## PMA2 (P-type ATPase/cation transporter, plasma membrane___(1 of 3) K01535 - H+-transporting ATPase (E3.6.3.6)) in Chlamydomonas reinhardtii

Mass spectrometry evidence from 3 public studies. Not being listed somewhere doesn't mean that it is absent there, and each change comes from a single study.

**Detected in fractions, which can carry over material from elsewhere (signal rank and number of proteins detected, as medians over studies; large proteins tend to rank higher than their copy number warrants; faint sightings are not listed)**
cultured cells, extracellular vesicles  #18 of 1400 (1 study)
cultured cells, membranes  #140 of 1800 (1 study)
thylakoids, BN-PAGE gel region  #100 of 820 (1 study)

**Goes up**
high light for 24 h vs normal light, in Chlamydomonas reinhardtii cells grown photoautotrophically in TP medium (strains CC-124, CC-125 and CC-4375 IFT46::YFP): 3.7× (n=12)

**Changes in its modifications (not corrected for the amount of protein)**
S1011 phosphorylation (Cre10.g459200.t1.2): high light for 24 h vs normal light, in Chlamydomonas reinhardtii cells grown photoautotrophically in TP medium (strains CC-124, CC-125 and CC-4375 IFT46::YFP): 14× higher (n=12)
S1024 phosphorylation (Cre10.g459200.t1.2): high light for 24 h vs normal light, in Chlamydomonas reinhardtii cells grown photoautotrophically in TP medium (strains CC-124, CC-125 and CC-4375 IFT46::YFP): 6.4× higher (n=12)
S1034 phosphorylation (Cre10.g459200.t1.2): high light for 24 h vs normal light, in Chlamydomonas reinhardtii cells grown photoautotrophically in TP medium (strains CC-124, CC-125 and CC-4375 IFT46::YFP): 18× higher (n=12)
S1041 phosphorylation (Cre10.g459200.t1.2): high light for 24 h vs normal light, in Chlamydomonas reinhardtii cells grown photoautotrophically in TP medium (strains CC-124, CC-125 and CC-4375 IFT46::YFP): 4.7× higher (n=12)
S31 phosphorylation (Cre10.g459200.t1.2): high light for 24 h vs normal light, in Chlamydomonas reinhardtii cells grown photoautotrophically in TP medium (strains CC-124, CC-125 and CC-4375 IFT46::YFP): 5.8× higher (n=12)
T1002 phosphorylation (Cre10.g459200.t1.2): high light for 24 h vs normal light, in Chlamydomonas reinhardtii cells grown photoautotrophically in TP medium (strains CC-124, CC-125 and CC-4375 IFT46::YFP): 5× higher (n=12)
T996 phosphorylation (Cre10.g459200.t1.2): high light for 24 h vs normal light, in Chlamydomonas reinhardtii cells grown photoautotrophically in TP medium (strains CC-124, CC-125 and CC-4375 IFT46::YFP): 11× higher (n=12)